RANBP2, RAN binding protein 2, Equus caballus

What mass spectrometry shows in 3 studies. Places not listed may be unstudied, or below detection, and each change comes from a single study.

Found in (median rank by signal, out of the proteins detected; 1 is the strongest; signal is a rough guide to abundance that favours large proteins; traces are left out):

myofibroblasts | #1000 of 3200 (1 study)
right atrium | #2000 of 4800 (1 study)
left atrium | #2000 of 4500 (1 study)
left ventricle | #2100 of 4500 (1 study)
right ventricle | #2200 of 4600 (1 study)
superficial digital flexor tendon | #2900 of 4600 (1 study)